BRCC3 – Lys-63-specific deubiquitinase, Sus scrofa

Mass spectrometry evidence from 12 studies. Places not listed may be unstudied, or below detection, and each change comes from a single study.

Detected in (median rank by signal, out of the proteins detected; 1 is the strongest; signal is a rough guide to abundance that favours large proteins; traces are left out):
pancreas: rank 2400 of 6000 (1 study)
heart left ventricle: rank 1800 of 3500 (1 study)
peripheral blood mononuclear cells: rank 1900 of 2800 (1 study)
right ventricle: rank 2600 of 5000 (1 study)
right atrium: rank 2600 of 5200 (1 study)
left atrium: rank 2700 of 5200 (1 study)
lung lower lobe: rank 2100 of 3200 (1 study)
left ventricle: rank 2700 of 5000 (1 study)
lung: rank 2600 of 4600 (1 study)
endometrium: rank 2800 of 5100 (1 study)
liver: rank 3000 of 5600 (1 study)
cerebral cortex: rank 3200 of 4600 (1 study)
lung: rank 4100 of 6100 (1 study)
pituitary gland: rank 4400 of 6400 (1 study)
pancreatic ductal organoids: rank 5400 of 8300 (1 study)